# Small ribosomal subunit protein mS35 (RSM24) in Saccharomyces cerevisiae [Q03976]

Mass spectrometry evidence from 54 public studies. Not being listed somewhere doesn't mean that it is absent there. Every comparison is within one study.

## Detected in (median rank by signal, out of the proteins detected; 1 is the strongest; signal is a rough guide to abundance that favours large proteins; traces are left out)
* colonies; no. 1000 of 2500 (1 study)
* cultured cells; no. 1600 of 3800 (44 studies, middle half 1100 to 2000)
* meiotic cells; no. 1500 of 2600 (1 study)

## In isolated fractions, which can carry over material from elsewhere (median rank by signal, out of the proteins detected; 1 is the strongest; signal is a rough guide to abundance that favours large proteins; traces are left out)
* cultured cells, mitochondria; no. 200 of 2600 (5 studies, 140 to 610)
* cultured cells, 3,000 g pellet; no. 700 of 3900 (1 study)
* cultured cells, nucleus; no. 750 of 3400 (1 study)

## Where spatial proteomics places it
* mitochondrion; yeast cells

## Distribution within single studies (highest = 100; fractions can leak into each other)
* fractions of cultured cells: 3,000 g pellet 100, 1,000 g pellet 34, 6,000 g pellet 24, 78,000 g pellet 8, down to 12,000 g pellet 2

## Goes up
* Zeocin vs untreated, in wild-type cells — chromatin fraction of alpha-factor G1-arrested Saccharomyces cerevisiae cells — 1.4x (n=3)
* ethanol vs glucose as carbon source, wild type — Saccharomyces cerevisiae cells — 2.4x (n=4)

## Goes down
* ups1Δ vs wild type — Saccharomyces cerevisiae cells grown in synthetic complete glucose medium — 1.8x (n=4)
* 2 h recovery vs YPE growth, wild type — Saccharomyces cerevisiae cells — 1.6x (n=3)
* 10 h vs 0 h in sporulation medium — diploid SK1 budding yeast cells — 1.8x (n=3)
* prior heat shock vs no heat shock, 1 h glucose starvation with antimycin A — haploid Saccharomyces cerevisiae cells grown in SCD medium — 1.6x (n=4)
* 37 °C vs 23 °C in wild type — mitochondria isolated from Saccharomyces cerevisiae YPH499 cells — 1.7x (n=4)

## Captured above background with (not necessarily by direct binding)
* HA-PUB1 WT pull-down vs background control pull-down — anti-HA pull-downs from Saccharomyces cerevisiae cell lysates — 240x (n=5)
* HA-PUB1 mutant N pull-down vs background control pull-down — anti-HA pull-downs from Saccharomyces cerevisiae cell lysates — 4.3x (n=5)
* eGFP-Atg8 pull-down vs untagged control — anti-GFP pull-downs from rapamycin-treated Saccharomyces cerevisiae cells — 3.7x (n=4)